Nup154 – Nuclear pore complex protein Nup154 in Drosophila melanogaster

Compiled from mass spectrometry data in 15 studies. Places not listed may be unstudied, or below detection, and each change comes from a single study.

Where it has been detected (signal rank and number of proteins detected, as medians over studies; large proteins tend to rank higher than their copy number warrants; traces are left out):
S2R+ cells — rank 420 of 4200 (1 study)
preblastoderm embryo extract — rank 600 of 2500 (1 study)
midgut — rank 1400 of 2400 (1 study)
head — rank 2200 of 5300 (3 studies, 1500 to 2800)
whole body — rank 2400 of 4900 (2 studies, 1200 to 3700)
larva — rank 2700 of 5100 (2 studies, 2500 to 2800)
prepupa — rank 3300 of 6900 (1 study)
testis — rank 3400 of 5700 (1 study)

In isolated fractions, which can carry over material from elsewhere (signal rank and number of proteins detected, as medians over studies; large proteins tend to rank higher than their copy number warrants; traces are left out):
embryo, nuclear matrix — rank 15 of 1300 (1 study)
embryo, nucleus — rank 280 of 3600 (1 study)
S2 cells, lipid droplets — rank 470 of 4100 (1 study)
Kc167 cells, nucleus — rank 460 of 3600 (1 study)
L2-4 cells, soluble nuclear extract — rank 1000 of 3800 (1 study)

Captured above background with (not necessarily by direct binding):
Myc-GFP-Hakai long pull-down vs Myc-GFP alone, in GFP-trap pull-downs from Drosophila S2R+ cells: 3.1× (n=2)
Myc-GFP-Hakai short pull-down vs Myc-GFP alone, in GFP-trap pull-downs from Drosophila S2R+ cells: 2.3× (n=2)